NUP85 (Nuclear pore complex protein Nup85), Sus scrofa

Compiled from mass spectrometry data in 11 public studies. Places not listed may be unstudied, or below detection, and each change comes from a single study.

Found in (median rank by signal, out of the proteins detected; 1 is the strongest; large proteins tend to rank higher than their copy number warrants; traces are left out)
- granulosa cells — rank 1500 of 3700 (2 studies, 1400 to 1700)
- pancreatic ductal organoids — rank 3000 of 8300 (1 study)
- peripheral blood mononuclear cells — rank 1800 of 2800 (1 study)
- longissimus dorsi muscle — rank 2400 of 5100 (1 study)
- endometrium — rank 2600 of 5100 (1 study)
- lung — rank 3300 of 6100 (1 study)
- liver — rank 3300 of 5600 (1 study)
- pancreas — rank 3600 of 6500 (2 studies, 3400 to 3900)
- anterior pituitary cells — rank 4100 of 6400 (1 study)